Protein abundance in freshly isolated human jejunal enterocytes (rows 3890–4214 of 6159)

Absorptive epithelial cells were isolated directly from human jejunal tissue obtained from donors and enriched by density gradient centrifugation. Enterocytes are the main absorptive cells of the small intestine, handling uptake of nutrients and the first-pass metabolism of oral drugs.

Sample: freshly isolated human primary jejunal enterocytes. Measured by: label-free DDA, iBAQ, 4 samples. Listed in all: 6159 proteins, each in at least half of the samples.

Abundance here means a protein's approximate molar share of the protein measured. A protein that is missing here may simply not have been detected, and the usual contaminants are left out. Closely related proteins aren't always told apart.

Inositol monophosphatase 2 (IMPA2): 5 ppm; Zinc finger CCCH domain-containing protein 11A (ZC3H11A): 5 ppm; Partitioning defective 6 homolog beta (PARD6B): 5 ppm; Trafficking protein particle complex subunit 2-like protein (TRAPPC2L): 5 ppm; Cytosolic phospholipase A2 (PLA2G4A): 5 ppm; Transmembrane emp24 domain-containing protein 3 (TMED3): 5 ppm, detected in 3 of 4; CTTNBP2 N-terminal-like protein (CTTNBP2NL): 5 ppm, detected in 2 of 4; Exosome complex component RRP45 (EXOSC9): 5 ppm; Bargin (BARGIN): 5 ppm, detected in 3 of 4; Acidic leucine-rich nuclear phosphoprotein 32 family member B (ANP32B): 5 ppm; Alpha-globin transcription factor CP2 (TFCP2): 5 ppm; GA-binding protein alpha chain (GABPA): 5 ppm; BAG family molecular chaperone regulator 1 (BAG1): 5 ppm, detected in 3 of 4; Ceramide synthase 6 (CERS6): 5 ppm, detected in 3 of 4; Non-receptor tyrosine-protein kinase TNK1 (TNK1): 5 ppm, detected in 3 of 4; Battenin (CLN3): 5 ppm, detected in 3 of 4.
Protein disulfide isomerase CRELD1 (CRELD1): 5 ppm, detected in 3 of 4; Galectin-9 (LGALS9): 5 ppm, detected in 2 of 4; Phosphoinositide 3-kinase regulatory subunit 4 (PIK3R4): 5 ppm; Carabin (TBC1D10C): 5 ppm, detected in 2 of 4; Liprin-beta-2 (PPFIBP2): 5 ppm; Smad nuclear-interacting protein 1 (SNIP1): 5 ppm, detected in 3 of 4; Protein CREG1 (CREG1): 4.9 ppm, detected in 3 of 4; Ribosome biogenesis protein BOP1 (BOP1): 4.9 ppm; THO complex subunit 7 (THOC7): 4.9 ppm; Heat shock 70 kDa protein 14 (HSPA14): 4.9 ppm; Inhibitor of nuclear factor kappa-B kinase subunit alpha (CHUK): 4.9 ppm; Carbohydrate-responsive element-binding protein (MLXIPL): 4.9 ppm; Phosphorylase b kinase regulatory subunit beta (PHKB): 4.9 ppm; Palmitoyltransferase ZDHHC13 (ZDHHC13): 4.9 ppm; UDP-N-acetylglucosamine transporter (SLC35A3): 4.9 ppm, detected in 3 of 4; Ectopic P granules protein 5 homolog (EPG5): 4.9 ppm, detected in 2 of 4.
Exosome complex component 10 (EXOSC10): 4.9 ppm; Wolframin (WFS1): 4.9 ppm; DET1- and DDB1-associated protein 1 (DDA1): 4.9 ppm; Parafibromin (Cdc73): 4.9 ppm; Striatin-4 (STRN4): 4.9 ppm, detected in 3 of 4; Protein O-mannosyl-transferase TMTC3 (TMTC3): 4.9 ppm; Paired amphipathic helix protein Sin3a (SIN3A): 4.9 ppm; Nuclear receptor subfamily 2 group F member 6 (NR2F6): 4.9 ppm, detected in 3 of 4; Cysteine and histidine-rich domain-containing protein 1 (CHORDC1): 4.9 ppm; Small ribosomal subunit protein mS37 (CHCHD1): 4.9 ppm, detected in 3 of 4; Huntingtin (HTT): 4.8 ppm; E3 ubiquitin-protein ligase RNF213 (RNF213): 4.8 ppm; Etoposide-induced protein 2.4 homolog (EI24): 4.8 ppm; U4/U6 small nuclear ribonucleoprotein Prp31 (PRPF31): 4.8 ppm; Diacylglycerol kinase theta (DGKQ): 4.8 ppm, detected in 3 of 4; Coiled-coil domain-containing protein 137 (CCDC137): 4.8 ppm, detected in 3 of 4.
Large neutral amino acids transporter small subunit 1 (SLC7A5): 4.8 ppm, detected in 2 of 4; Transcription initiation factor TFIID subunit 10 (TAF10): 4.8 ppm, detected in 2 of 4; Catenin alpha-2 (Ctnna2): 4.8 ppm, detected in 3 of 4; Geranylgeranyl pyrophosphate synthase (GGPS1): 4.8 ppm; Mediator of RNA polymerase II transcription subunit 1 (MED1): 4.8 ppm; GPI ethanolamine phosphate transferase 3, catalytic subunit (PIGO): 4.8 ppm; Cell cycle checkpoint control protein RAD9A (RAD9A): 4.8 ppm, detected in 3 of 4; Cyclin-dependent kinase 7 (CDK7): 4.8 ppm, detected in 3 of 4; Activating signal cointegrator 1 complex subunit 1 (ASCC1): 4.8 ppm, detected in 3 of 4; Butyrophilin-like protein 3 (BTNL3): 4.8 ppm, detected in 3 of 4; WD repeat and FYVE domain-containing protein 1 (WDFY1): 4.8 ppm; Protein kinase C epsilon type (PRKCE): 4.8 ppm; CTP synthase 1 (CTPS1): 4.8 ppm; COMM domain-containing protein 8 (COMMD8): 4.8 ppm, detected in 3 of 4; Interferon-induced protein with tetratricopeptide repeats 3 (IFIT3): 4.7 ppm; Fos-related antigen 2 (FOSL2): 4.7 ppm.
Soluble calcium-activated nucleotidase 1 (CANT1): 4.7 ppm; Sorting nexin-27 (SNX27): 4.7 ppm; Type 1 phosphatidylinositol 4,5-bisphosphate 4-phosphatase (PIP4P1): 4.7 ppm; Beta-1,4-glucuronyltransferase 1 (B4GAT1): 4.7 ppm, detected in 3 of 4; FAST kinase domain-containing protein 5, mitochondrial (FASTKD5): 4.7 ppm; Oxysterol-binding protein-related protein 11 (OSBPL11): 4.7 ppm; WAS/WASL-interacting protein family member 3 (WIPF3): 4.7 ppm, detected in 3 of 4; Transcriptional coactivator YAP1 (YAP1): 4.7 ppm, detected in 3 of 4; Serine/threonine-protein phosphatase 6 regulatory subunit 2 (PPP6R2): 4.7 ppm; Nuclear pore complex protein Nup214 (NUP214): 4.7 ppm; Exportin-T (XPOT): 4.7 ppm; NudC domain-containing protein 1 (NUDCD1): 4.7 ppm; Poly(rC)-binding protein 2 (PCBP2): 4.7 ppm, detected in 2 of 4; Phenylalanine--tRNA ligase, mitochondrial (FARS2): 4.7 ppm; Nuclear factor of activated T-cells, cytoplasmic 2 (NFATC2): 4.7 ppm; Lysosomal cobalamin transport escort protein LMBD1 (LMBRD1): 4.7 ppm.
Cdc42 effector protein 5 (CDC42EP5): 4.7 ppm, detected in 2 of 4; Protein CASP (CUX1): 4.7 ppm; Poly(A) RNA polymerase, mitochondrial (MTPAP): 4.7 ppm; Shiftless antiviral inhibitor of ribosomal frameshifting protein (SHFL): 4.6 ppm, detected in 3 of 4; Formylglycine-generating enzyme (SUMF1): 4.6 ppm, detected in 3 of 4; NPC intracellular cholesterol transporter 1 (NPC1): 4.6 ppm, detected in 3 of 4; Phosphatidylserine decarboxylase proenzyme, mitochondrial (PISD): 4.6 ppm; Unconventional myosin-Ig (MYO1G): 4.6 ppm; Protein cordon-bleu (COBL): 4.6 ppm; Ubiquitin-conjugating enzyme E2 B (Ube2b): 4.6 ppm, detected in 3 of 4; N-alpha-acetyltransferase 50 (NAA50): 4.6 ppm; Rab11 family-interacting protein 1 (RAB11FIP1): 4.6 ppm; Protein disulfide-isomerase A2 (PDIA2): 4.6 ppm; ADP-ribosyl cyclase/cyclic ADP-ribose hydrolase 2 (BST1): 4.6 ppm; Pre-mRNA-splicing factor ATP-dependent RNA helicase PRP16 (DHX38): 4.6 ppm; Peroxisomal biogenesis factor 19 (PEX19): 4.6 ppm.
DENN domain-containing protein 10 (DENND10/DENND10P1): 4.6 ppm; Transcription factor JunD (JUND): 4.6 ppm; Ras-related protein Rab-24 (RAB24): 4.6 ppm, detected in 3 of 4; Sodium/hydrogen exchanger 3 (SLC9A3): 4.6 ppm; FGFR1 oncogene partner 2 (FGFR1OP2): 4.6 ppm, detected in 3 of 4; Protein lifeguard 3 (TMBIM1): 4.6 ppm, detected in 2 of 4; E3 ubiquitin-protein ligase RNF181 (RNF181): 4.6 ppm, detected in 3 of 4; Protein FAM8A1 (FAM8A1): 4.6 ppm, detected in 2 of 4; NADH dehydrogenase (ubiquinone) complex I, assembly factor 6 (NDUFAF6): 4.6 ppm; WASH complex subunit 2A (WASHC2A): 4.6 ppm; BAG family molecular chaperone regulator 5 (BAG5): 4.6 ppm; Kalirin (KALRN): 4.6 ppm; Ribosome biogenesis protein BRX1 homolog (BRIX1): 4.6 ppm; Solute carrier family 38 member 10 (SLC38A10): 4.5 ppm; Tumor protein p63-regulated gene 1-like protein (TPRG1L): 4.5 ppm, detected in 3 of 4; Pre-mRNA-splicing factor SYF2 (SYF2): 4.5 ppm.
Epithelial splicing regulatory protein 2 (ESRP2): 4.5 ppm, detected in 3 of 4; VPS35 endosomal protein-sorting factor-like (VPS35L): 4.5 ppm; Diphosphoinositol polyphosphate phosphohydrolase 1 (Nudt3): 4.5 ppm, detected in 3 of 4; ATP-dependent zinc metalloprotease YME1L1 (YME1L1): 4.5 ppm; SRSF protein kinase 1 (SRPK1): 4.5 ppm; Vesicle-trafficking protein SEC22a (SEC22A): 4.5 ppm; Peptidyl-tRNA hydrolase 2, mitochondrial (PTRH2): 4.5 ppm; Protein Hook homolog 1 (HOOK1): 4.5 ppm; Cell cycle control protein 50A (TMEM30A): 4.5 ppm; Tumor protein p53-inducible protein 11 (Trp53i11): 4.5 ppm; Protein kinase C zeta type (PRKCZ): 4.5 ppm; Nuclear pore complex protein Nup153 (NUP153): 4.5 ppm; Integrin beta-6 (ITGB6): 4.5 ppm; Signal peptide peptidase-like 2B (SPPL2B): 4.5 ppm, detected in 3 of 4; RNA-binding protein 7 (RBM7): 4.5 ppm; SH3 domain-containing protein 19 (SH3D19): 4.5 ppm.
MOB kinase activator 3A (MOB3A): 4.5 ppm; Tight junction-associated protein 1 (TJAP1): 4.5 ppm, detected in 3 of 4; Transmembrane protein 50A (TMEM50A): 4.4 ppm, detected in 2 of 4; Pleckstrin homology domain-containing family G member 6 (PLEKHG6): 4.4 ppm; Replication factor C subunit 4 (RFC4): 4.4 ppm; Coiled-coil domain-containing protein 12 (CCDC12): 4.4 ppm, detected in 3 of 4; TOX high mobility group box family member 4 (TOX4): 4.4 ppm; Mitochondrial nicotinamide adenine dinucleotide transporter SLC25A51 (SLC25A51/SLC25A52): 4.4 ppm; Nuclear transcription factor Y subunit gamma (Nfyc): 4.4 ppm; Presenilin-associated rhomboid-like protein, mitochondrial (PARL): 4.4 ppm, detected in 3 of 4; ADP-ribosylation factor-like protein 6-interacting protein 4 (ARL6IP4): 4.4 ppm; Peptidyl-prolyl cis-trans isomerase G (Ppig): 4.4 ppm; Nuclear autoantigenic sperm protein (NASP): 4.4 ppm; Integrin alpha-4 (ITGA4): 4.4 ppm, detected in 2 of 4; ATP-binding cassette sub-family C member 6 (ABCC6): 4.4 ppm; Mesoderm-specific transcript homolog protein (MEST): 4.4 ppm, detected in 2 of 4.
D-glutamate cyclase, mitochondrial (DGLUCY): 4.4 ppm; Lysine-specific histone demethylase 1A (KDM1A): 4.4 ppm; E3 ubiquitin-protein ligase ARIH1 (Arih1): 4.4 ppm; RNA-binding protein 15 (RBM15): 4.4 ppm; Cytosolic iron-sulfur assembly component 3 (CIAO3): 4.4 ppm, detected in 3 of 4; Transmembrane protein 87A (TMEM87A): 4.4 ppm; Antiviral innate immune response effector IFIT1 (IFIT1): 4.4 ppm; Serine palmitoyltransferase 2 (SPTLC2): 4.4 ppm; Myocardial zonula adherens protein (MYZAP): 4.4 ppm; Myotubularin-related protein 5 (SBF1): 4.3 ppm; Ubiquitin-protein ligase E3C (UBE3C): 4.3 ppm; TIR domain-containing adapter molecule 1 (TICAM1): 4.3 ppm, detected in 3 of 4; Protein IWS1 homolog (IWS1): 4.3 ppm; EKC/KEOPS complex subunit TPRKB (TPRKB): 4.3 ppm; Armadillo-like helical domain-containing protein 3 (ARMH3): 4.3 ppm; Solute carrier family 25 member 35 (SLC25A35): 4.3 ppm.
Band 4.1-like protein 4B (EPB41L4B): 4.3 ppm; V-type proton ATPase 116 kDa subunit a 3 (TCIRG1): 4.3 ppm, detected in 3 of 4; Cysteine protease ATG4B (ATG4B): 4.3 ppm, detected in 3 of 4; La-related protein 4B (LARP4B): 4.3 ppm; CTD nuclear envelope phosphatase 1 (CTDNEP1): 4.3 ppm, detected in 3 of 4; Poly(A) polymerase alpha (PAPOLA): 4.3 ppm; Axin interactor, dorsalization-associated protein (AIDA): 4.3 ppm; Golgi-resident adenosine 3',5'-bisphosphate 3'-phosphatase (BPNT2): 4.3 ppm, detected in 3 of 4; Tripartite motif-containing protein 2 (TRIM2): 4.3 ppm; Cyclin-K (CCNK): 4.3 ppm; Transcriptional regulator QRICH1 (QRICH1): 4.3 ppm; Protein kinase C iota type (PRKCI): 4.3 ppm; SH3 domain-containing kinase-binding protein 1 (SH3KBP1): 4.3 ppm; Protein tweety homolog 3 (TTYH3): 4.3 ppm, detected in 3 of 4; Ankyrin repeat domain-containing protein SOWAHD (SOWAHD): 4.3 ppm, detected in 2 of 4; Oxysterol-binding protein-related protein 9 (OSBPL9): 4.3 ppm.
Signal peptide peptidase-like 2A (SPPL2A): 4.3 ppm, detected in 3 of 4; Membrane-bound glycerophospholipid O-acyltransferase 1 (MBOAT1): 4.2 ppm, detected in 3 of 4; Transcriptional repressor protein YY1 (YY1): 4.2 ppm; Guanylyl cyclase C (GUCY2C): 4.2 ppm; Superkiller complex protein 3 (SKIC3): 4.2 ppm; Alpha-1B-glycoprotein (A1BG): 4.2 ppm, detected in 3 of 4; Helicase-like transcription factor (HLTF): 4.2 ppm, detected in 3 of 4; NEDD4 family-interacting protein 1 (NDFIP1): 4.2 ppm, detected in 3 of 4; Syndecan-4 (SDC4): 4.2 ppm; Lysophosphatidylcholine acyltransferase 1 (LPCAT1): 4.2 ppm, detected in 3 of 4; Sorting nexin-30 (SNX30): 4.2 ppm; Molybdenum cofactor sulfurase (MOCOS): 4.2 ppm; Dual specificity tyrosine-phosphorylation-regulated kinase 1B (Dyrk1b/Dyrk1a): 4.2 ppm, detected in 3 of 4; Sodium bicarbonate cotransporter 3 (SLC4A7): 4.2 ppm; Sulfhydryl oxidase 1 (QSOX1): 4.2 ppm, detected in 3 of 4; Peroxisome assembly protein 26 (PEX26): 4.2 ppm.
THO complex subunit 2 (THOC2): 4.2 ppm; Glutamyl-tRNA(Gln) amidotransferase subunit B, mitochondrial (GATB): 4.2 ppm; Vacuolar protein sorting-associated protein 11 homolog (VPS11): 4.2 ppm; Protein unc-93 homolog A (UNC93A): 4.2 ppm; Exosome complex component RRP43 (EXOSC8): 4.2 ppm, detected in 3 of 4; 5'-AMP-activated protein kinase subunit beta-2 (Prkab2): 4.2 ppm; 3-phosphoinositide-dependent protein kinase 1 (PDPK1/PDPK2P): 4.2 ppm; Ubiquitin-like domain-containing CTD phosphatase 1 (UBLCP1): 4.2 ppm; Mediator of RNA polymerase II transcription subunit 20 (MED20): 4.1 ppm; E3 ubiquitin-protein ligase ZFP91 (ZFP91): 4.1 ppm, detected in 3 of 4; Exocyst complex component 3 (EXOC3): 4.1 ppm; Solute carrier family 12 member 7 (SLC12A7): 4.1 ppm; Interferon-induced protein with tetratricopeptide repeats 2 (IFIT2): 4.1 ppm; Myotubularin-related protein 11 (MTMR11): 4.1 ppm, detected in 3 of 4; cGMP-dependent protein kinase 2 (PRKG2): 4.1 ppm; Long-chain-fatty-acid--CoA ligase 6 (ACSL6): 4.1 ppm.
Inositol hexakisphosphate and diphosphoinositol-pentakisphosphate kinase 1 (PPIP5K1): 4.1 ppm; Lon protease homolog 2, peroxisomal (LONP2): 4.1 ppm; Growth hormone-regulated TBC protein 1 (GRTP1): 4.1 ppm; FH1/FH2 domain-containing protein 1 (FHOD1): 4.1 ppm; Methyl-CpG-binding domain protein 2 (MBD2): 4.1 ppm; Sodium-dependent multivitamin transporter (SLC5A6): 4.1 ppm, detected in 2 of 4; Nucleolar protein 3 (NOL3): 4.1 ppm, detected in 2 of 4; Mitogen-activated protein kinase 9 (MAPK9): 4.1 ppm; Ataxin-3 (ATXN3): 4 ppm, detected in 3 of 4; Choline transporter-like protein 1 (SLC44A1): 4 ppm; Structural maintenance of chromosomes flexible hinge domain-containing protein 1 (SMCHD1): 4 ppm; Procollagen-lysine,2-oxoglutarate 5-dioxygenase 2 (PLOD2): 4 ppm; Transmembrane protein 82 (TMEM82): 4 ppm, detected in 2 of 4; Protein O-glucosyltransferase 1 (POGLUT1): 4 ppm; G-protein coupled receptor-associated protein LMBRD2 (LMBRD2): 4 ppm, detected in 3 of 4; Exosome complex component RRP42 (EXOSC7): 4 ppm.
Rab3 GTPase-activating protein catalytic subunit (RAB3GAP1): 4 ppm; Protein YIF1B (YIF1B): 4 ppm, detected in 2 of 4; Nuclear factor NF-kappa-B p100 subunit (NFKB2): 4 ppm; Inosine-5'-monophosphate dehydrogenase 2 (IMPDH2): 4 ppm; Metalloreductase STEAP3 (STEAP3): 4 ppm, detected in 2 of 4; Nucleoplasmin-3 (NPM3): 4 ppm, detected in 3 of 4; GRIP and coiled-coil domain-containing protein 2 (GCC2): 4 ppm; Ras-related protein Rab-22A (RAB22A): 4 ppm, detected in 3 of 4; (Lyso)-N-acylphosphatidylethanolamine lipase (ABHD4): 3.9 ppm, detected in 2 of 4; Lithostathine-1-alpha (REG1A): 3.9 ppm, detected in 3 of 4; E3 ubiquitin-protein ligase Itchy homolog (ITCH): 3.9 ppm; Cullin-4B (CUL4B): 3.9 ppm; Ral GTPase-activating protein subunit beta (RALGAPB): 3.9 ppm; Probable proline--tRNA ligase, mitochondrial (PARS2): 3.9 ppm; Ras GTPase-activating protein 2 (RASA2): 3.9 ppm; Probable arginine--tRNA ligase, mitochondrial (RARS2): 3.9 ppm.
Trimeric intracellular cation channel type B (TMEM38B): 3.9 ppm, detected in 3 of 4; Choline transporter-like protein 2 (SLC44A2): 3.9 ppm; Kinesin-like protein KIF1C (KIF1C): 3.9 ppm; Golgin subfamily A member 1 (GOLGA1): 3.9 ppm; DENN domain-containing protein 2D (DENND2D): 3.9 ppm; Immunoglobulin heavy constant mu (IGHM): 3.9 ppm, detected in 3 of 4; Erbin (ERBIN): 3.9 ppm; Tubulin gamma-1 chain (TUBG1/TUBG2): 3.9 ppm; Nuclear receptor corepressor 1 (NCOR1): 3.9 ppm; Beta-2-glycoprotein 1 (APOH): 3.9 ppm, detected in 3 of 4; Dolichyl pyrophosphate Man9GlcNAc2 alpha-1,3-glucosyltransferase (ALG6): 3.9 ppm; Histone deacetylase 3 (Hdac3): 3.9 ppm, detected in 2 of 4; Ephrin type-B receptor 2 (Ephb2): 3.9 ppm; All-trans-retinol dehydrogenase [NAD(+)] ADH1B (ADH1B): 3.9 ppm; Inosine-5'-monophosphate dehydrogenase 1 (IMPDH1): 3.9 ppm, detected in 3 of 4; Inositol polyphosphate 5-phosphatase OCRL (OCRL): 3.9 ppm.
ATP-dependent DNA/RNA helicase DHX36 (DHX36): 3.9 ppm; Prolyl 4-hydroxylase subunit alpha-2 (P4HA2): 3.8 ppm; Sodium/nucleoside cotransporter 1 (SLC28A1): 3.8 ppm, detected in 3 of 4; DNA repair protein XRCC4 (XRCC4): 3.8 ppm; General transcription factor IIH subunit 4 (GTF2H4): 3.8 ppm, detected in 2 of 4; Diacylglycerol kinase beta (DGKB): 3.8 ppm, detected in 2 of 4; Bis(5'-adenosyl)-triphosphatase (FHIT): 3.8 ppm, detected in 2 of 4; Pre-mRNA-splicing regulator WTAP (WTAP): 3.8 ppm; RNA-binding protein 26 (RBM26): 3.8 ppm; mRNA (2'-O-methyladenosine-N(6)-)-methyltransferase (PCIF1): 3.8 ppm; Peptidyl-prolyl cis-trans isomerase C (PPIC): 3.8 ppm; tRNA (adenine(58)-N(1))-methyltransferase, mitochondrial (TRMT61B): 3.8 ppm; High mobility group protein 20A (HMG20A): 3.8 ppm, detected in 2 of 4; Egl nine homolog 1 (EGLN1): 3.8 ppm; F-box only protein 6 (FBXO6): 3.8 ppm; MICOS complex subunit MIC25 (CHCHD6): 3.8 ppm.
UDP-N-acetylglucosamine--peptide N-acetylglucosaminyltransferase 110 kDa subunit (OGT): 3.8 ppm; Complex I assembly factor TMEM126B, mitochondrial (TMEM126B): 3.8 ppm; Folliculin (FLCN): 3.8 ppm; Nucleoporin Nup37 (NUP37): 3.8 ppm, detected in 3 of 4; Creatine kinase B-type (CKB): 3.8 ppm; Ubiquitin thioesterase otulin (OTULIN): 3.8 ppm; Ribosomal RNA processing protein 1 homolog A (RRP1): 3.8 ppm, detected in 3 of 4; Protein enabled homolog (ENAH): 3.8 ppm, detected in 3 of 4; Mineralization regulator ANKH (ANKH): 3.8 ppm, detected in 3 of 4; Active breakpoint cluster region-related protein (ABR): 3.8 ppm; Chloride intracellular channel protein 3 (CLIC3): 3.8 ppm, detected in 3 of 4; HLA class I histocompatibility antigen, alpha chain E (HLA-E): 3.7 ppm, detected in 3 of 4; 2-hydroxyacylsphingosine 1-beta-galactosyltransferase (UGT8): 3.7 ppm; DNA dC->dU-editing enzyme APOBEC-3C (APOBEC3C): 3.7 ppm, detected in 3 of 4; CCR4-NOT transcription complex subunit 6-like (CNOT6L): 3.7 ppm; Serine/threonine-protein kinase RIO3 (RIOK3): 3.7 ppm.
Striatin-interacting protein 1 (STRIP1): 3.7 ppm; Interferon regulatory factor 2-binding protein 1 (IRF2BP1): 3.7 ppm; Protein OS-9 (OS9): 3.7 ppm; Activating signal cointegrator 1 complex subunit 2 (ASCC2): 3.7 ppm; ATP-dependent RNA helicase DHX30 (DHX30): 3.7 ppm; Pantothenate kinase 3 (PANK3): 3.7 ppm; Centrosomal protein 43 (CEP43): 3.7 ppm; Insulin-like growth factor-binding protein 2 (IGFBP2): 3.7 ppm, detected in 2 of 4; Galectin-8 (LGALS8): 3.7 ppm; ERI1 exoribonuclease 3 (ERI3): 3.7 ppm, detected in 3 of 4; Jupiter microtubule associated homolog 2 (JPT2): 3.7 ppm; Exosome complex exonuclease RRP44 (DIS3): 3.7 ppm; Ribosomal protein S6 kinase alpha-5 (RPS6KA5): 3.7 ppm; Laminin subunit beta-2 (LAMB2): 3.7 ppm, detected in 3 of 4; Periplakin (PPL): 3.7 ppm; ARF GTPase-activating protein GIT1 (GIT1): 3.7 ppm.
Heterogeneous nuclear ribonucleoprotein L-like (HNRNPLL): 3.7 ppm; Nesprin-1 (SYNE1): 3.7 ppm; Pescadillo homolog (PES1): 3.7 ppm; Ras-associated and pleckstrin homology domains-containing protein 1 (RAPH1): 3.6 ppm; UAP56-interacting factor (FYTTD1): 3.6 ppm, detected in 3 of 4; GRIP1-associated protein 1 (GRIPAP1): 3.6 ppm; Negative elongation factor E (NELFE): 3.6 ppm, detected in 3 of 4; NADPH oxidase 2 (CYBB): 3.6 ppm; Progranulin (GRN): 3.6 ppm, detected in 3 of 4; Exocyst complex component 5 (EXOC5): 3.6 ppm; Phosphatidylinositol 4-kinase type 2-alpha (PI4K2A): 3.6 ppm, detected in 3 of 4; Scaffold attachment factor B2 (SAFB2): 3.6 ppm; Bifunctional peptidase and (3S)-lysyl hydroxylase JMJD7 (JMJD7): 3.6 ppm, detected in 3 of 4; SR-related and CTD-associated factor 4 (SCAF4): 3.6 ppm; Polyadenylate-binding protein-interacting protein 2 (Paip2): 3.6 ppm, detected in 3 of 4; Chloride channel CLIC-like protein 1 (CLCC1): 3.6 ppm.
Beta-arrestin-2 (ARRB2): 3.6 ppm; Insulin-like growth factor 2 mRNA-binding protein 3 (IGF2BP3): 3.6 ppm, detected in 3 of 4; OTU domain-containing protein 7B (OTUD7B): 3.6 ppm; Arf-GAP with dual PH domain-containing protein 1 (ADAP1): 3.6 ppm; E3 ubiquitin-protein ligase XIAP (XIAP): 3.6 ppm.